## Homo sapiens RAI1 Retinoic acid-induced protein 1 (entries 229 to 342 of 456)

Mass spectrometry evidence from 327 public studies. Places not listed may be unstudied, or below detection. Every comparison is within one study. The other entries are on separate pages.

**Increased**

10-week cortical organoids differentiated from human induced pluripotent stem cells vs human induced pluripotent stem cells (UCLiOO017-A-1 line); cortical organoids (IDMA medium) vs undifferentiated iPSCs: quantified only in IDMA organoid (n=3)
embryoid bodies differentiated from human hi12 iPSCs vs human hi12 induced pluripotent stem cells; embryoid bodies vs iPSCs: 5.6-fold (n=3)
embryoid bodies differentiated from human H9 embryonic stem cells vs human H9 embryonic stem cells; embryoid body differentiation vs undifferentiated stem cells: 1.9-fold (n=3)
embryoid bodies differentiated from human HS980 embryonic stem cells vs human HS980 embryonic stem cells; embryoid body differentiation vs undifferentiated stem cells: 1.5-fold (n=3)
human HEK293T cells; cPDS vs untreated: 1.9-fold (n=5)
human HT-29 colorectal adenocarcinoma cells; 50 µM mitragynine (24 h) vs DMSO vehicle: 2.1-fold (n=5)
induced hepatocytes differentiated from human iPSCs in culture vs human induced pluripotent stem cells; induced hepatocytes vs iPSCs, both control: 1.9-fold (n=5)
H9 human embryonic stem cells differentiating into induced neurons by NGN2 induction; day 1 vs day 0 of neuronal differentiation: 1.8-fold (n=2)
H9 human embryonic stem cells differentiating into induced neurons by NGN2 induction; day 2 vs day 0 of neuronal differentiation: 3.9-fold (n=2)
H9 human embryonic stem cells differentiating into induced neurons by NGN2 induction; day 4 vs day 0 of neuronal differentiation: 5.8-fold (n=2)
H9 human embryonic stem cells differentiating into induced neurons by NGN2 induction; day 6 vs day 0 of neuronal differentiation: 6.5-fold (n=2); this study has 3 more such comparisons
human KOLF2.1J iPSCs differentiated into neurons in culture; day 3 of neuronal differentiation vs undifferentiated iPSCs: 11-fold (n=5)
human KOLF2.1J iPSCs differentiated into neurons in culture; day 7 of neuronal differentiation vs undifferentiated iPSCs: 15-fold (n=5)
human KOLF2.1J iPSCs differentiated into neurons in culture; day 10 of neuronal differentiation vs undifferentiated iPSCs: 13-fold (n=5)
human KOLF2.1J iPSCs differentiated into neurons in culture; day 14 of neuronal differentiation vs undifferentiated iPSCs: 11-fold (n=5); this study has 2 more such comparisons
human NGN3-inducible iPSC-derived neurons (NGN3m line) differentiated in culture; day 3 vs day 0 of doxycycline-induced NGN3 differentiation: quantified only in Day 3 (n=3)
human NGN3-inducible iPSC-derived neurons (NGN3m line) differentiated in culture; day 5 vs day 0 of doxycycline-induced NGN3 differentiation: quantified only in Day 5 (n=3)
human NGN3-inducible iPSC-derived neurons (NGN3m line) differentiated in culture; day 5 vs day 3 of doxycycline-induced NGN3 differentiation: 2-fold (n=3)
human Ff-I01 iPSCs differentiated into hepatocyte-like cells in 2D culture; day 4 of differentiation vs day 0 iPSCs: 2.7-fold (n=2)
human Ff-I01 iPSCs differentiated into hepatocyte-like cells in 2D culture; day 7 of differentiation vs day 0 iPSCs: 5.7-fold (n=3)
human Ff-I01 iPSCs differentiated into hepatocyte-like cells in 2D culture; day 9 of differentiation vs day 0 iPSCs: 5.4-fold (n=3)
human Ff-I01 iPSCs differentiated into hepatocyte-like cells in 2D culture; day 11 of differentiation vs day 0 iPSCs: 5.5-fold (n=3); this study has 3 more such comparisons
human K029A melanoma cells; chronic BRAF-inhibitor resistant vs parental, both DMSO-treated: 1.3-fold (n=3)
lung tissue of non-small cell lung cancer patients; lung tumor vs normal tumor-adjacent tissue: 1.9-fold (n=25)
human OCI-Ly18 diffuse large B cell lymphoma cells; EZH2 inhibitor vs DMSO: 2-fold (n=4)
human pluripotent stem cells differentiating into cerebral organoids; 4 days vs 0 min of differentiation: 2.2-fold (n=4)
human pluripotent stem cells differentiating into cerebral organoids; 8 days vs 0 min of differentiation: 2.5-fold (n=4)

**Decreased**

human 22Rv1 prostate cancer cells; PeS-9 (4 µM, 48 h) vs DMSO vehicle: 1.9-fold (n=3)
human 22Rv1 prostate cancer cells vs human RWPE-1 benign prostate epithelial cells; 22Rv1 prostate cancer cells vs benign RWPE-1 cells, both in MEM: 4.8-fold (n=3)
human A375 melanoma cells; BRAF inhibitor-resistant vs sensitive A375 cells: 5.6-fold (n=3)
human A375 melanoma cells; CR-1-31-B (10 nM, 36 h) vs DMSO: 1.8-fold (n=4)
differentiated epithelial cells of human colon organoids grown in vitro vs stem cells of human colon organoids grown in vitro; differentiated cells vs stem cells: 1.5-fold (n=3)
cultured human cells; covalent PIN1 inhibitor CL41 vs DMSO: 1.5-fold (n=2)
cultured human cells; covalent PIN1 inhibitor CL71 vs DMSO: 1.5-fold (n=2)
patient-derived GNS166 glioma stem cells cultured as adherent neural stem cell cultures; 5 µM FRB44 vs untreated: 1.6-fold (n=4)
human HCC827 lung adenocarcinoma cells; gefitinib-resistant HCC827/GR vs parental HCC827: 1.8-fold (n=3)
human HCT116 cells with auxin-inducible degron-tagged UPF1; auxin-induced UPF1 depletion (18 h) vs DMSO: 1.6-fold (n=5)
human HCT116 cells with auxin-inducible degron-tagged UPF1; auxin-induced UPF1 depletion (24 h) vs DMSO: 2.3-fold (n=4)
CD34-positive hematopoietic stem cells from mobilized peripheral blood of healthy donors, expanded in vitro; 14 days on 3D PDMS scaffolds vs day 0: 1.9-fold (n=4)
human HT29 colorectal cancer cells; PHD2 and GSTP1 double knockout vs control: 1.7-fold (n=3)
human iPSC-derived cardiomyocytes; day 60 vs day 5 of maturation, cTnC D65A mutant: quantified only in D65A day 5 (n=3)
human LNCaP cells grown in charcoal-stripped serum medium; 10 nM R1881 vs ethanol vehicle: 1.7-fold (n=3)
human MCF10A cells; TGF-β1 (10 days) vs untreated: 1.4-fold (n=2)
human MCF7 breast cancer cells; STARD7 shRNA knockdown vs control shRNA: 1.9-fold (n=3)
human MDA-MB-231 triple-negative breast cancer cells; cisplatin-resistant vs cisplatin-sensitive: 1.5-fold (n=3)
human MDA-MB-231 triple-negative breast cancer cells; radioresistant vs parental (radiosensitive): 6.5-fold (n=3)
human MOLM-14 acute myeloid leukemia cells; crenolanib plus HPI-1 combination vs DMSO control: 1.4-fold (n=3)
human OMM2.5 uveal melanoma cells expressing Cas9 with a doxycycline-inducible CDS2 sgRNA; doxycycline-induced CDS2 knockout vs DMSO vehicle: 1.4-fold (n=3)
human PANC-1 pancreatic cancer cells; RMC-7977 (168 h) vs DMSO: 1.5-fold (n=3)
human PaTu-8902 pancreatic cancer cells; 5 uM brequinar (7 days) vs DMSO: 1.4-fold (n=3)
human SH-SY5Y neuroblastoma cells; FT671 vs DMSO, undifferentiated: 3.2-fold (n=3)
human SH-SY5Y neuroblastoma cells; differentiation for 10 days vs undifferentiated, wild type: 1.7-fold (n=3)
human SKBR3 cells; 10-fold excess cysteine vs complete medium (24 h): 1.5-fold (n=3)
human SW1222 colorectal cancer cells; acidic pH 6.4 vs pH 7.4, both in hypoxia: 1.7-fold (n=3)

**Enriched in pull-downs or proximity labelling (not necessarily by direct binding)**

streptavidin pull-downs of biotinylated proteins from human A549 cells expressing BRD9-TurboID vs streptavidin pull-downs of biotinylated proteins from human A549 cells expressing mCherry-TurboID; BRD9-TurboID vs mCherry-TurboID control: 5.3-fold (n=3)
co-immunoprecipitations from human A549-ACE2 cells; anti-SND1 pull-down vs IgG, uninfected cells: 2.6-fold (n=2)
streptavidin pull-downs of biotinylated proteins from fixed human cultured cells; XIST RNA FISH+ labeling vs control: 6.8-fold (n=3)
anti-HA pull-downs from human cultured cells arrested in mitosis with nocodazole and treated with BI-2536; PLK1-3HA pull-down vs control pull-down: quantified only in PLK1-3HA (n=6)
anti-GFP pull-downs from human Flp-In cells expressing GFP, induced with doxycycline; HMGN5-GFP pull-down vs GFP alone: 4.4-fold (n=3)
BioID streptavidin pull-downs of BirA*-GR from human Flp-In T-REx 293 cells vs streptavidin pull-downs of BirA* control from human Flp-In T-REx 293 cells; BirA*-GR pull-down vs BirA* alone, both with dexamethasone: quantified only in GR Dex (n=2)
streptavidin pull-downs from human HEK293 cells; EHMT2-BirA*Flag pull-down vs BirA*Flag alone: quantified only in EHMT2 BioID (n=3)
streptavidin pull-downs from human HEK293 cells; BirA*Flag-tLT330 pull-down vs BirA*Flag alone: 3.5-fold (n=3)
streptavidin pull-downs from human HEK293 cells; tLT330-BirA*Flag pull-down vs BirA*Flag alone: 6.1-fold (n=3)
GlcNAz click-chemistry pull-downs from human HEK293T cells; GlcNAz labeling vs no GlcNAz: 4.4-fold (n=3)
human 293T cells; organic solvent extraction followed by Ti4+-IMAC capture vs total cell lysate: quantified only in Ti4+-IMAC capture (n=3)
streptavidin pull-downs from human 293T cells expressing TurboID; TurboID-FOXN4 pull-down vs TurboID alone: quantified only in FOXN4 bait (n=3)
BioID streptavidin pull-downs from human HEK293T cells; TRMT112-BirA* pull-down vs BirA* alone: 5.5-fold (n=5)
BioID streptavidin pull-downs from human HEK293T cells; TRMT112-BirA* pull-down vs eGFP-BirA*: 3-fold (n=5)
streptavidin pull-downs of biotinylated proteins from human HEK293T cells expressing miniTurbo fusions; MAFG miniTurbo pull-down (DMSO) vs NLS-miniTurbo control: 31-fold (n=2)
streptavidin pull-downs of biotinylated proteins from human HEK293T cells expressing miniTurbo fusions; ZNF746 miniTurbo pull-down (DMSO) vs NLS-miniTurbo control: quantified only in ZNF746 DMSO (n=3)
streptavidin pull-downs of biotinylated proteins from live human HEK293T cells expressing APEX2 constructs; APEX2-lamin A fusion vs free APEX2: 4.3-fold (n=4)
native mononucleosome chromatin immunoprecipitates from human HEK293T cells; VPS72 antibody IP vs GFP antibody IP: quantified only in VPS72 IP (n=2)
anti-HA pull-downs from human HepG2-NTCP cells transfected with empty vector or HA-tagged hepatitis B virus core protein; HBc-HA pull-down vs empty vector control pull-down: quantified only in HBc-HA (n=3)
ChIP pull-downs of crosslinked chromatin from human Jurkat cells; MYB ChIP vs IgG ChIP, both dTAG-treated: quantified only in dTAG MYB (n=4)
streptavidin pull-downs of BioID fusions from human LNCaP cells; FOXA1-BioID vs GFP-BioID: 2.1-fold (n=3)
streptavidin pull-downs after antibody-targeted ProtA-Turbo biotinylation in human MCF7 cells; H3K9me3-targeted ProtA-Turbo vs IgG-targeted control: 2.2-fold (n=3)
anti-Flag BAR pull-downs from human MCF7-Tet-Off cells with inducible ERα-Flag; ERα-Flag BAR without doxycycline vs with doxycycline (ERα-Flag silenced): 2.7-fold (n=3)
BAR pull-downs from human MCF7 cells; ERα BAR vs no-primary-antibody control: quantified only in ERα BAR (n=3)
RIME pull-downs from human MCF-7 cells; TRIM24 pull-down vs IgG: quantified only in MCF-7 TRIM24 (n=4)
streptavidin pull-downs of biotinylated proteins from human MRC-5/hTERT lung fibroblasts expressing TurboID fusions; IRF9-TurboID vs TurboID-GFP, both with IFN-α2 for 20 min: quantified only in IRF9 20 min (n=3)
streptavidin pull-downs of biotinylated proteins from human MRC-5/hTERT lung fibroblasts expressing TurboID fusions; IRF9-TurboID vs TurboID-GFP, both with IFN-α2 for 120 min: quantified only in IRF9 120 min (n=3)
XO44 probe pull-downs from human MV4-11 cells; 1 µM XO44 probe vs no probe (DMSO only): quantified only in Probe only (n=2)
neutravidin pull-downs of biotinylated proteins from human NB4 cells expressing BirA ligase; C/EBPα p42-BirA vs BirA alone: 7.4-fold (n=8)
neutravidin pull-downs of biotinylated proteins from human NB4 cells expressing BirA ligase; C/EBPα p30-BirA vs BirA alone: 5.3-fold (n=4)
human NCI-H69 small cell lung cancer cells; EZH2 ProtA-TurboID vs IgG control, after DMSO: 3-fold (n=3)
anti-FLAG pull-downs from human SW620 colon cancer cells; Flag-Tet2CD pull-down vs empty vector pull-down: 2.6-fold (n=3, technical repeats)
streptavidin pull-downs after antibody-targeted ProtA-Turbo biotinylation in human U937 cells; H3K9me3-targeted ProtA-Turbo vs IgG-targeted control: 28-fold (n=3)
RIME chromatin pull-downs from human VCaP cells; SUMO2/3 pull-down vs IgG control pull-down, vehicle-treated: quantified only in SUMO DMSO vehicle (n=3)

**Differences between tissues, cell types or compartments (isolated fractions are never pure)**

Homo sapiens CD4+ T cells; nucleus vs cytosol, resting cells: 4.2-fold higher (n=3)
Homo sapiens cultured cells; nucleus vs cytoplasm in mock-infected cells: quantified only in mock nucleus (n=4)
Homo sapiens; foreskin fibroblasts vs H9 embryonic stem cells: 1.6-fold higher (n=3)
Homo sapiens HEK293F cells; nuclear fraction vs cytoplasmic fraction: quantified only in nucleus input (n=4)
Homo sapiens; HT-29 cells vs iPSCs: 6.3-fold higher (n=3)
human neural stem cells; nucleus vs whole cell input: 8.8-fold higher (n=4)
human neural stem cells; nucleus vs cytosol: 14-fold higher (n=4)

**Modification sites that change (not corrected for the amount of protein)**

K1083 acetylation (Q7Z5J4): human HAP1 cells; MS-275 (3 µM, 6 h) vs untreated: 1.4-fold higher (n=3)
K1083 acetylation (Q7Z5J4): human HAP1 cells; MS-275 (3 µM, 24 h) vs untreated: 2.6-fold higher (n=3)
K1083 acetylation (Q7Z5J4): human HAP1 cells; HDAC2 knockout with catalytically inactive HDAC2 vs wild type: 1.8-fold higher (n=3)
K1083 acetylation (Q7Z5J4): human HAP1 cells; HDAC3 knockout with catalytically inactive HDAC3 vs wild type: 1.4-fold higher (n=3)
K1093 acetylation (Q7Z5J4): human HAP1 cells; MS-275 (3 µM, 6 h) vs untreated: 1.5-fold higher (n=3)
K1093 acetylation (Q7Z5J4): human HAP1 cells; MS-275 (3 µM, 24 h) vs untreated: 2.2-fold higher (n=3)
K1093 acetylation (Q7Z5J4): human HAP1 cells; HDAC2 knockout with catalytically inactive HDAC2 vs wild type: 1.8-fold higher (n=3)
K1093 acetylation (Q7Z5J4): human HAP1 cells; HDAC3 knockout with catalytically inactive HDAC3 vs wild type: 1.5-fold higher (n=3)
K1100 acetylation (Q7Z5J4): human HAP1 cells; HDAC3 knockout with catalytically inactive HDAC3 vs wild type: 1.9-fold higher (n=3)
K1497 acetylation (Q7Z5J4): human HAP1 cells; HDAC3 knockout with catalytically inactive HDAC3 vs wild type: 1.6-fold higher (n=3)
K187 acetylation (Q7Z5J4): human HAP1 cells; HDAC3 knockout with catalytically inactive HDAC3 vs wild type: 1.5-fold higher (n=3)
K624 acetylation (Q7Z5J4): human HAP1 cells; HDAC3 knockout with catalytically inactive HDAC3 vs wild type: 1.6-fold higher (n=3)
K675 acetylation (Q7Z5J4): human HAP1 cells; MS-275 (3 µM, 24 h) vs untreated: 1.4-fold lower (n=3)
K675 acetylation (Q7Z5J4): human HAP1 cells; HDAC3 knockout with catalytically inactive HDAC3 vs wild type: 1.9-fold higher (n=3)
K77 acetylation (Q7Z5J4): human HAP1 cells; MS-275 (3 µM, 6 h) vs untreated: 1.3-fold higher (n=3)
K77 acetylation (Q7Z5J4): human HAP1 cells; MS-275 (3 µM, 24 h) vs untreated: 1.4-fold higher (n=3)
K77 acetylation (Q7Z5J4): human HAP1 cells; HDAC2 knockout with catalytically inactive HDAC2 vs wild type: 1.8-fold higher (n=3)
K77 acetylation (Q7Z5J4): human HAP1 cells; HDAC3 knockout with catalytically inactive HDAC3 vs wild type: 2-fold higher (n=3)
K802 acetylation (Q7Z5J4): human HAP1 cells; MS-275 (3 µM, 6 h) vs untreated: 1.4-fold lower (n=3)